TG 17:0_18:1_20:4

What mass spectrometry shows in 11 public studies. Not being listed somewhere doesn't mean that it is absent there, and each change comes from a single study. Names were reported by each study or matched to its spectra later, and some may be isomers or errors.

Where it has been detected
- liver (Mus musculus): 2 studies
- skeletal muscle (Danio rerio): 1 study
- whole body (Haemonchus contortus): 1 study
- bone (Homo sapiens): 1 study
- blood serum (Homo sapiens): 1 study
- white adipose tissue (Homo sapiens): 1 study
- retina (Mus musculus): 1 study
- adipose tissue (Mus musculus): 1 study
- blood plasma (Mus musculus): 1 study
- liver tumor (Mus musculus): 1 study
- bone marrow-derived macrophages (Mus musculus): 1 study

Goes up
- bone marrow-derived macrophages from mice | LPS plus IFNγ vs untreated | 7.3x (n=4)